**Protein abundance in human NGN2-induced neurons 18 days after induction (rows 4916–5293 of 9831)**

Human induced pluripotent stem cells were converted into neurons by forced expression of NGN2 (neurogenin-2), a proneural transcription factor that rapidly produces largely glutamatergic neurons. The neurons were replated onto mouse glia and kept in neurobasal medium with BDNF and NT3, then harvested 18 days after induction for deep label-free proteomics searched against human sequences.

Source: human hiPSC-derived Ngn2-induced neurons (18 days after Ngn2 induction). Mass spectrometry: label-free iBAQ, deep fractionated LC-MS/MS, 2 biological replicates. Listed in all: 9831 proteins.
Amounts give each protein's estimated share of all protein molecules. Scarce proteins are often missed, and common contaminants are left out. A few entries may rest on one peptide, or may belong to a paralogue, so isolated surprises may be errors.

rank	gene	description	share (ppm)
4916	ATG16L1	Autophagy-related protein 16-1	7.6
4917	CSPG5	Chondroitin sulfate proteoglycan 5	7.6
4918	DIPK2A	Divergent protein kinase domain 2A	7.6
4919	PLIN2	Perilipin-2	7.6
4920	CLDND1	Claudin domain-containing protein 1	7.6
4921	TJP2	Tight junction protein 2	7.6
4922	MOB3A	MOB kinase activator 3A	7.6
4923	WDR54	WD repeat-containing protein 54	7.6
4924	MRPL41	Large ribosomal subunit protein mL41	7.5
4925	GNB1L	Guanine nucleotide-binding protein subunit beta-like protein 1	7.5
4926	PPHLN1	Periphilin-1	7.5
4927	GGA3	ADP-ribosylation factor-binding protein GGA3	7.5
4928	MARS2	Methionine--tRNA ligase, mitochondrial	7.5
4929	RBM27	RNA-binding protein 27	7.5
4930	METTL16	RNA N(6)-adenosine-methyltransferase METTL16	7.5
4931	CLP1	Polyribonucleotide 5'-hydroxyl-kinase Clp1	7.5
4932	TSPAN14	Tetraspanin-14	7.5
4933	SETD2	Histone-lysine N-methyltransferase SETD2	7.5
4934	TGFBI	Transforming growth factor-beta-induced protein ig-h3	7.5
4935	ARPC5L	Actin-related protein 2/3 complex subunit 5-like protein	7.5
4936	CENPF	Centromere protein F	7.5
4937	BORCS7	BLOC-1-related complex subunit 7	7.5
4938	UPF3B	Regulator of nonsense transcripts 3B	7.5
4939	CDK12	Cyclin-dependent kinase 12	7.5
4940	NR2F2	COUP transcription factor 2	7.5
4941	TAPT1	Transmembrane anterior posterior transformation protein 1 homolog	7.5
4942	RFX1	MHC class II regulatory factor RFX1	7.4
4943	SLC6A8	Sodium- and chloride-dependent creatine transporter 1	7.4
4944	ARAF	Serine/threonine-protein kinase A-Raf	7.4
4945	MPPED2	Metallophosphoesterase MPPED2	7.4
4946	LRRC4B	Leucine-rich repeat-containing protein 4B	7.4
4947	DPCD	Protein DPCD	7.4
4948	POU2F1	POU domain, class 2, transcription factor 1	7.4
4949	GULP1	PTB domain-containing engulfment adapter protein 1	7.4
4950	NYAP1	Neuronal tyrosine-phosphorylated phosphoinositide-3-kinase adapter 1	7.4
4951	RAB3D	Ras-related protein Rab-3D	7.4
4952	STARD9	StAR-related lipid transfer protein 9	7.4
4953	ZKSCAN8	Zinc finger protein with KRAB and SCAN domains 8	7.4
4954	EPHA5	Ephrin type-A receptor 5	7.4
4955	SIN3B	Paired amphipathic helix protein Sin3b	7.4
4956	FAM234A	Protein FAM234A	7.4
4957	RND3	Rho-related GTP-binding protein RhoE	7.4
4958	TIMM8B	Mitochondrial import inner membrane translocase subunit Tim8 B	7.4
4959	SNTB2	Beta-2-syntrophin	7.4
4960	ANAPC4	Anaphase-promoting complex subunit 4	7.4
4961	POLR1E	DNA-directed RNA polymerase I subunit RPA49	7.4
4962	KEAP1	Kelch-like ECH-associated protein 1	7.4
4963	ERGIC3	Endoplasmic reticulum-Golgi intermediate compartment protein 3	7.3
4964	ARSB	Arylsulfatase B	7.3
4965	WWP2	NEDD4-like E3 ubiquitin-protein ligase WWP2	7.3
4966	FAIM	Fas apoptotic inhibitory molecule 1	7.3
4967	CYHR1	Cysteine and histidine-rich protein 1	7.3
4968	PDLIM7	PDZ and LIM domain protein 7	7.3
4969	STARD10	START domain-containing protein 10	7.3
4970	WASF2	Actin-binding protein WASF2	7.3
4971	MRPL33	Large ribosomal subunit protein bL33m	7.3
4972	RPS6KB1	Ribosomal protein S6 kinase beta-1	7.3
4973	COL6A2	Collagen alpha-2(VI) chain	7.3
4974	SLC23A2	Solute carrier family 23 member 2	7.3
4975	ABHD14B	Putative protein-lysine deacylase ABHD14B	7.3
4976	LYZ	Lysozyme C	7.3
4977	VAMP7	Vesicle-associated membrane protein 7	7.3
4978	PLEKHO1	Pleckstrin homology domain-containing family O member 1	7.2
4979	POLR1D	DNA-directed RNA polymerases I and III subunit RPAC2	7.2
4980	TRIM26	Tripartite motif-containing protein 26	7.2
4981	PDCD2L	Programmed cell death protein 2-like	7.2
4982	FRG1	Protein FRG1	7.2
4983	KMT2A	Histone-lysine N-methyltransferase 2A	7.2
4984	SMYD3	Histone-lysine N-methyltransferase SMYD3	7.2
4985	ANTXR1	Anthrax toxin receptor 1	7.2
4986	IFT122	Intraflagellar transport protein 122 homolog	7.2
4987	KCTD16	BTB/POZ domain-containing protein KCTD16	7.2
4988	ABLIM3	Actin-binding LIM protein 3	7.2
4989	PRMT6	Protein arginine N-methyltransferase 6	7.2
4990	RBM45	RNA-binding protein 45	7.2
4991	LPGAT1	Acyl-CoA:lysophosphatidylglycerol acyltransferase 1	7.2
4992	TMEM160	Transmembrane protein 160	7.2
4993	NPEPL1	Probable aminopeptidase NPEPL1	7.2
4994	DOCK6	Dedicator of cytokinesis protein 6	7.1
4995	NSUN4	5-cytosine rRNA methyltransferase NSUN4	7.1
4996	VKORC1	Vitamin K epoxide reductase complex subunit 1	7.1
4997	RPL7L1	Ribosomal protein uL30-like	7.1
4998	NRGN	Neurogranin	7.1
4999	FKBP1B	Peptidyl-prolyl cis-trans isomerase FKBP1B	7.1
5000	HRC	Sarcoplasmic reticulum histidine-rich calcium-binding protein	7.1
5001	COQ8B	Atypical kinase COQ8B, mitochondrial	7.1
5002	ZNF281	Zinc finger protein 281	7.1
5003	ZNF185	Zinc finger protein 185	7.1
5004	DNAJB12	DnaJ homolog subfamily B member 12	7.1
5005	PBK	Lymphokine-activated killer T-cell-originated protein kinase	7.1
5006	PPP1R11	E3 ubiquitin-protein ligase PPP1R11	7.1
5007	SLC25A17	Peroxisomal membrane protein PMP34	7.1
5008	NQO2	Ribosyldihydronicotinamide dehydrogenase [quinone]	7.1
5009	DACH1	Dachshund homolog 1	7.1
5010	FAM91A1	Protein FAM91A1	7.1
5011	SERINC1	Serine incorporator 1	7.1
5012	BABAM1	BRISC and BRCA1-A complex member 1	7.1
5013	GINS1	DNA replication complex GINS protein PSF1	7.1
5014	STX17	Syntaxin-17	7.1
5015	NUDT12	NAD-capped RNA hydrolase NUDT12	7.1
5016	WARS2	Tryptophan--tRNA ligase, mitochondrial	7.1
5017	SHOC2	Leucine-rich repeat protein SHOC-2	7.1
5018	RCAN3	Calcipressin-3	7.1
5019	SPAG7	Sperm-associated antigen 7	7.1
5020	DENND2A	DENN domain-containing protein 2A	7
5021	FABP6	Gastrotropin	7
5022	ALG2	Alpha-1,3/1,6-mannosyltransferase ALG2	7
5023	FBXO42	F-box only protein 42	7
5024	NOL7	U3 small nucleolar RNA-associated protein NOL7	7
5025	RPF1	Ribosome production factor 1	7
5026	POMP	Proteasome maturation protein	7
5027	IFT25	Intraflagellar transport protein 25 homolog	7
5028	ARL14EP	ARL14 effector protein	7
5029	SYT6	Synaptotagmin-6	7
5030	XIAP	E3 ubiquitin-protein ligase XIAP	7
5031	KIF20A	Kinesin-like protein KIF20A	7
5032	SF3B4	Splicing factor 3B subunit 4	7
5033	CRBN	Protein cereblon	7
5034	RHOC	Rho-related GTP-binding protein RhoC	7
5035	ZNF516	Zinc finger protein 516	7
5036	RFK	Riboflavin kinase	7
5037	ACTR8	Actin-related protein 8	7
5038	EED	Polycomb protein EED	7
5039	ADAM9	Disintegrin and metalloproteinase domain-containing protein 9	7
5040	ALG11	GDP-Man:Man(3)GlcNAc(2)-PP-Dol alpha-1,2-mannosyltransferase	7
5041	MED12	Mediator of RNA polymerase II transcription subunit 12	7
5042	TEX264	Testis-expressed protein 264	7
5043	MRPS21	Small ribosomal subunit protein bS21m	7
5044	CCDC184	Coiled-coil domain-containing protein 184	6.9
5045	LPCAT4	Lysophospholipid acyltransferase LPCAT4	6.9
5046	C3orf38	Uncharacterized protein C3orf38	6.9
5047	ZC3HC1	Zinc finger C3HC-type protein 1	6.9
5048	PNO1	RNA-binding protein PNO1	6.9
5049	PUM2	Pumilio homolog 2	6.9
5050	ANTXR2	Anthrax toxin receptor 2	6.9
5051	CTDSPL2	CTD small phosphatase-like protein 2	6.9
5052	GUCY1B1	Guanylate cyclase soluble subunit beta-1	6.9
5053	CHD1L	Chromodomain-helicase-DNA-binding protein 1-like	6.9
5054	IMPACT	Protein IMPACT	6.9
5055	SH3BGRL2	SH3 domain-binding glutamic acid-rich-like protein 2	6.9
5056	CEPT1	Choline/ethanolaminephosphotransferase 1	6.9
5057	DBR1	Lariat debranching enzyme	6.9
5058	SEC11C	Signal peptidase complex catalytic subunit SEC11C	6.9
5059	UNG	Uracil-DNA glycosylase	6.9
5060	GSTCD	Glutathione S-transferase C-terminal domain-containing protein	6.9
5061	PEX16	Peroxisomal membrane protein PEX16	6.9
5062	PIH1D1	PIH1 domain-containing protein 1	6.9
5063	SMARCD2	SWI/SNF-related matrix-associated actin-dependent regulator of chromatin subfamily D member 2	6.9
5064	SH3BP1	SH3 domain-binding protein 1	6.9
5065	NAT14	Probable N-acetyltransferase 14	6.9
5066	BUB1B	Mitotic checkpoint serine/threonine-protein kinase BUB1 beta	6.9
5067	SKA3	Spindle and kinetochore-associated protein 3	6.9
5068	GCSH	Glycine cleavage system H protein, mitochondrial	6.9
5069	CACHD1	VWFA and cache domain-containing protein 1	6.9
5070	GRAMD4	GRAM domain-containing protein 4	6.9
5071	UBE2J1	Ubiquitin-conjugating enzyme E2 J1	6.9
5072	GALM	Galactose mutarotase	6.8
5073	FGD1	FYVE, RhoGEF and PH domain-containing protein 1	6.8
5074	LIMK2	LIM domain kinase 2	6.8
5075	CDC40	Pre-mRNA-processing factor 17	6.8
5076	ZNF8	Zinc finger protein 8	6.8
5077	RAD54L2	Helicase ARIP4	6.8
5078	DERL1	Derlin-1	6.8
5079	C19orf47	Uncharacterized protein C19orf47	6.8
5080	SS18L1	Calcium-responsive transactivator	6.8
5081	GLTP	Glycolipid transfer protein	6.8
5082	DYM	Dymeclin	6.8
5083	RXRB	Retinoic acid receptor RXR-beta	6.8
5084	RPIA	Ribose-5-phosphate isomerase	6.8
5085	MACROD2	ADP-ribose glycohydrolase MACROD2	6.8
5086	PEX6	Peroxisomal ATPase PEX6	6.8
5087	HYCC2	Hyccin 2	6.8
5088	CRYAB	Alpha-crystallin B chain	6.8
5089	THADA	tRNA (32-2'-O)-methyltransferase regulator THADA	6.8
5090	PPP2R1B	Serine/threonine-protein phosphatase 2A 65 kDa regulatory subunit A beta isoform	6.8
5091	CTDNEP1	CTD nuclear envelope phosphatase 1	6.8
5092	METTL14	N(6)-adenosine-methyltransferase non-catalytic subunit METTL14	6.8
5093	DUS2	tRNA-dihydrouridine(20) synthase [NAD(P)+]-like	6.8
5094	DGKA	Diacylglycerol kinase alpha	6.8
5095	ZFP91	E3 ubiquitin-protein ligase ZFP91	6.8
5096	JUND	Transcription factor JunD	6.8
5097	GCDH	Glutaryl-CoA dehydrogenase, mitochondrial	6.8
5098	RNF220	E3 ubiquitin-protein ligase RNF220	6.8
5099	KCNN3	Small conductance calcium-activated potassium channel protein 3	6.7
5100	ECE1	Endothelin-converting enzyme 1	6.7
5101	DHX35	Probable ATP-dependent RNA helicase DHX35	6.7
5102	TMEM63C	Osmosensitive cation channel TMEM63C	6.7
5103	SMC6	Structural maintenance of chromosomes protein 6	6.7
5104	ZNHIT2	Zinc finger HIT domain-containing protein 2	6.7
5105	KIF16B	Kinesin-like protein KIF16B	6.7
5106	SCAMP4	Secretory carrier-associated membrane protein 4	6.7
5107	CEP85	Centrosomal protein of 85 kDa	6.7
5108	NIBAN1	Protein Niban 1	6.7
5109	PLEKHA8	Pleckstrin homology domain-containing family A member 8	6.7
5110	TIMM17B	Mitochondrial import inner membrane translocase subunit Tim17-B	6.7
5111	STARD7	StAR-related lipid transfer protein 7, mitochondrial	6.7
5112	KAT8	Histone acetyltransferase KAT8	6.7
5113	PLEKHA1	Pleckstrin homology domain-containing family A member 1	6.7
5114	GRN	Progranulin	6.7
5115	INTS9	Integrator complex subunit 9	6.7
5116	DECR2	Peroxisomal 2,4-dienoyl-CoA reductase [(3E)-enoyl-CoA-producing]	6.6
5117	ZNF687	Zinc finger protein 687	6.6
5118	RPUSD2	Pseudouridylate synthase RPUSD2	6.6
5119	MAOB	Amine oxidase [flavin-containing] B	6.6
5120	ACY1	Aminoacylase-1	6.6
5121	DERA	Deoxyribose-phosphate aldolase	6.6
5122	FNIP2	Folliculin-interacting protein 2	6.6
5123	FEZ1	Fasciculation and elongation protein zeta-1	6.6
5124	FHL2	Four and a half LIM domains protein 2	6.6
5125	MSTO1	Protein misato homolog 1	6.6
5126	HSD17B7	3-keto-steroid reductase/17-beta-hydroxysteroid dehydrogenase 7	6.6
5127	SEPHS2	Selenide, water dikinase 2	6.6
5128	METTL2B	tRNA N(3)-cytidine methyltransferase METTL2B	6.6
5129	ZFHX4	Zinc finger homeobox protein 4	6.6
5130	SLC41A3	Solute carrier family 41 member 3	6.6
5131	SELENOS	Selenoprotein S	6.6
5132	CST3	Cystatin-C	6.6
5133	FANCG	Fanconi anemia group G protein	6.6
5134	LIG4	DNA ligase 4	6.6
5135	MSMO1	Methylsterol monooxygenase 1	6.6
5136	DCBLD2	Discoidin, CUB and LCCL domain-containing protein 2	6.6
5137	IAH1	Isoamyl acetate-hydrolyzing esterase 1 homolog	6.6
5138	RRP7A	Ribosomal RNA-processing protein 7 homolog A	6.6
5139	ABCC4	ATP-binding cassette sub-family C member 4	6.6
5140	CCN1	CCN family member 1	6.6
5141	CRELD2	Protein disulfide isomerase CRELD2	6.6
5142	WFS1	Wolframin	6.6
5143	SLC27A1	Long-chain fatty acid transport protein 1	6.6
5144	FBXL15	F-box/LRR-repeat protein 15	6.6
5145	DHX33	ATP-dependent RNA helicase DHX33	6.5
5146	MRRF	Ribosome-recycling factor, mitochondrial	6.5
5147	MT-ND3	NADH-ubiquinone oxidoreductase chain 3	6.5
5148	RPP38	Ribonuclease P protein subunit p38	6.5
5149	USP35	Ubiquitin carboxyl-terminal hydrolase 35	6.5
5150	PDE1B	Dual specificity calcium/calmodulin-dependent 3',5'-cyclic nucleotide phosphodiesterase 1B	6.5
5151	ZNF219	Zinc finger protein 219	6.5
5152	SPHK2	Sphingosine kinase 2	6.5
5153	MAP2K3	Dual specificity mitogen-activated protein kinase kinase 3	6.5
5154	CHAF1A	Chromatin assembly factor 1 subunit A	6.5
5155	UBE2C	Ubiquitin-conjugating enzyme E2 C	6.5
5156	IFT22	Intraflagellar transport protein 22 homolog	6.5
5157	ARNT2	Aryl hydrocarbon receptor nuclear translocator 2	6.5
5158	ALG6	Dolichyl pyrophosphate Man9GlcNAc2 alpha-1,3-glucosyltransferase	6.5
5159	TM9SF1	Transmembrane 9 superfamily member 1	6.5
5160	TFB1M	Dimethyladenosine transferase 1, mitochondrial	6.5
5161	ADGRB3	Adhesion G protein-coupled receptor B3	6.5
5162	SERPINB8	Serpin B8	6.5
5163	WDCP	WD repeat and coiled-coil-containing protein	6.5
5164	LRRC20	Leucine-rich repeat-containing protein 20	6.5
5165	LETMD1	LETM1 domain-containing protein 1	6.5
5166	AP3S2	AP-3 complex subunit sigma-2	6.5
5167	MDGA2	MAM domain-containing glycosylphosphatidylinositol anchor protein 2	6.5
5168	AKT2	RAC-beta serine/threonine-protein kinase	6.5
5169	STIM1	Stromal interaction molecule 1	6.5
5170	ANLN	Anillin	6.5
5171	BSDC1	BSD domain-containing protein 1	6.5
5172	TMEM254	Transmembrane protein 254	6.5
5173	WDR35	WD repeat-containing protein 35	6.5
5174	CCDC12	Coiled-coil domain-containing protein 12	6.5
5175	BORCS6	BLOC-1-related complex subunit 6	6.4
5176	CAND2	Cullin-associated NEDD8-dissociated protein 2	6.4
5177	NDUFAF6	NADH dehydrogenase (ubiquinone) complex I, assembly factor 6	6.4
5178	SCN7A	Sodium channel protein type 7 subunit alpha	6.4
5179	FRMD3	FERM domain-containing protein 3	6.4
5180	LPIN2	Phosphatidate phosphatase LPIN2	6.4
5181	TTI2	TELO2-interacting protein 2	6.4
5182	CHST14	Carbohydrate sulfotransferase 14	6.4
5183	ATP7A	Copper-transporting ATPase 1	6.4
5184	MED15	Mediator of RNA polymerase II transcription subunit 15	6.4
5185	SPART	Spartin	6.4
5186	DPH5	Diphthine methyl ester synthase	6.4
5187	CENPC	Centromere protein C	6.4
5188	NDEL1	Nuclear distribution protein nudE-like 1	6.4
5189	FGFBP3	Fibroblast growth factor-binding protein 3	6.4
5190	MCC	Colorectal mutant cancer protein	6.4
5191	IDS	Iduronate 2-sulfatase	6.4
5192	RWDD1	RWD domain-containing protein 1	6.4
5193	PHAX	Phosphorylated adapter RNA export protein	6.4
5194	VTI1A	Vesicle transport through interaction with t-SNAREs homolog 1A	6.4
5195	ABHD6	Monoacylglycerol lipase ABHD6	6.4
5196	HLTF	Helicase-like transcription factor	6.4
5197	FBXL20	F-box/LRR-repeat protein 20	6.4
5198	NFX1	Transcriptional repressor NF-X1	6.4
5199	NOP14	Nucleolar protein 14	6.4
5200	KDELR1	ER lumen protein-retaining receptor 1	6.3
5201	HACL1	2-hydroxyacyl-CoA lyase 1	6.3
5202	CENPB	Major centromere autoantigen B	6.3
5203	MYO1D	Unconventional myosin-Id	6.3
5204	YIPF5	Protein YIPF5	6.3
5205	CRISPLD1	Cysteine-rich secretory protein LCCL domain-containing 1	6.3
5206	KCMF1	E3 ubiquitin-protein ligase KCMF1	6.3
5207	SETD1A	Histone-lysine N-methyltransferase SETD1A	6.3
5208	CASP6	Caspase-6	6.3
5209	DENND1A	DENN domain-containing protein 1A	6.3
5210	C1orf50	Uncharacterized protein C1orf50	6.3
5211	FAM76B	Protein FAM76B	6.3
5212	EZH2	Histone-lysine N-methyltransferase EZH2	6.3
5213	PURA	Transcriptional activator protein Pur-alpha	6.3
5214	ELAPOR1	Endosome/lysosome-associated apoptosis and autophagy regulator 1	6.3
5215	CTSL	Procathepsin L	6.3
5216	TTC27	Tetratricopeptide repeat protein 27	6.3
5217	SLC12A6	Solute carrier family 12 member 6	6.3
5218	SLC12A4	Solute carrier family 12 member 4	6.3
5219	PTPN5	Tyrosine-protein phosphatase non-receptor type 5	6.3
5220	YEATS4	YEATS domain-containing protein 4	6.3
5221	KCTD5	BTB/POZ domain-containing protein KCTD5	6.3
5222	AURKB	Aurora kinase B	6.3
5223	PRCC	Proline-rich protein PRCC	6.3
5224	FAM120C	Constitutive coactivator of PPAR-gamma-like protein 2	6.3
5225	TMBIM6	Bax inhibitor 1	6.3
5226	COQ6	Ubiquinone biosynthesis monooxygenase COQ6, mitochondrial	6.3
5227	GTF2E2	Transcription initiation factor IIE subunit beta	6.3
5228	SKP2	S-phase kinase-associated protein 2	6.2
5229	BLM	RecQ-like DNA helicase BLM	6.2
5230	CCNT1	Cyclin-T1	6.2
5231	MAPK8IP1	C-Jun-amino-terminal kinase-interacting protein 1	6.2
5232	EIF1AD	Probable RNA-binding protein EIF1AD	6.2
5233	SFSWAP	Splicing factor, suppressor of white-apricot homolog	6.2
5234	R3HCC1	R3H and coiled-coil domain-containing protein 1	6.2
5235	TMUB1	Transmembrane and ubiquitin-like domain-containing protein 1	6.2
5236	LCOR	Ligand-dependent corepressor	6.2
5237	DHODH	Dihydroorotate dehydrogenase (quinone), mitochondrial	6.2
5238	CDKN2C	Cyclin-dependent kinase 4 inhibitor C	6.2
5239	SCAP	Sterol regulatory element-binding protein cleavage-activating protein	6.2
5240	ZNF358	Zinc finger protein 358	6.2
5241	PGGT1B	Geranylgeranyl transferase type-1 subunit beta	6.2
5242	ZNF768	Zinc finger protein 768	6.2
5243	PLK1	Serine/threonine-protein kinase PLK1	6.2
5244	SELENOF	Selenoprotein F	6.2
5245	COIL	Coilin	6.2
5246	VPS37A	Vacuolar protein sorting-associated protein 37A	6.2
5247	PRR12	Proline-rich protein 12	6.2
5248	KBTBD2	Kelch repeat and BTB domain-containing protein 2	6.2
5249	ST6GAL1	Beta-galactoside alpha-2,6-sialyltransferase 1	6.2
5250	LDLR	Low-density lipoprotein receptor	6.2
5251	ARHGEF6	Rho guanine nucleotide exchange factor 6	6.2
5252	TIMELESS	Protein timeless homolog	6.2
5253	NKAIN1	Sodium/potassium-transporting ATPase subunit beta-1-interacting protein 1	6.2
5254	ULK1	Serine/threonine-protein kinase ULK1	6.2
5255	WDR74	WD repeat-containing protein 74	6.1
5256	GDAP2	Ganglioside-induced differentiation-associated protein 2	6.1
5257	GRK6	G protein-coupled receptor kinase 6	6.1
5258	CFAP298	Cilia- and flagella-associated protein 298	6.1
5259	RETSAT	All-trans-retinol 13,14-reductase	6.1
5260	MTCL1	Microtubule cross-linking factor 1	6.1
5261	SDC1	Syndecan-1	6.1
5262	MAN1B1	Endoplasmic reticulum mannosyl-oligosaccharide 1,2-alpha-mannosidase	6.1
5263	SEC14L1	SEC14-like protein 1	6.1
5264	GABPA	GA-binding protein alpha chain	6.1
5265	CDH13	Cadherin-13	6.1
5266	CHKB	Choline/ethanolamine kinase	6.1
5267	HTRA3	Serine protease HTRA3	6.1
5268	CDKN1B	Cyclin-dependent kinase inhibitor 1B	6.1
5269	TTC38	Tetratricopeptide repeat protein 38	6
5270	UBE2G2	Ubiquitin-conjugating enzyme E2 G2	6
5271	NFKB1	Nuclear factor NF-kappa-B p105 subunit	6
5272	H1-1	Histone H1.1	6
5273	SLAIN1	SLAIN motif-containing protein 1	6
5274	IKBKB	Inhibitor of nuclear factor kappa-B kinase subunit beta	6
5275	MORN4	MORN repeat-containing protein 4	6
5276	GATB	Glutamyl-tRNA(Gln) amidotransferase subunit B, mitochondrial	6
5277	MT-ND5	NADH-ubiquinone oxidoreductase chain 5	6
5278	DYNC2LI1	Cytoplasmic dynein 2 light intermediate chain 1	6
5279	SLC5A6	Sodium-dependent multivitamin transporter	6
5280	WWC1	Protein KIBRA	6
5281	DENND4B	DENN domain-containing protein 4B	6
5282	ZFYVE26	Zinc finger FYVE domain-containing protein 26	6
5283	YAP1	Transcriptional coactivator YAP1	6
5284	PLCXD3	PI-PLC X domain-containing protein 3	6
5285	CCDC25	Coiled-coil domain-containing protein 25	6
5286	PTPN13	Tyrosine-protein phosphatase non-receptor type 13	6
5287	INTS6	Integrator complex subunit 6	6
5288	TIMM22	Mitochondrial import inner membrane translocase subunit Tim22	6
5289	DDX28	Probable ATP-dependent RNA helicase DDX28	6
5290	CPNE2	Copine-2	6
5291	DDX51	ATP-dependent RNA helicase DDX51	5.9
5292	CRADD	Death domain-containing protein CRADD	5.9
5293	HSP90AB4P	Putative heat shock protein HSP 90-beta 4	5.9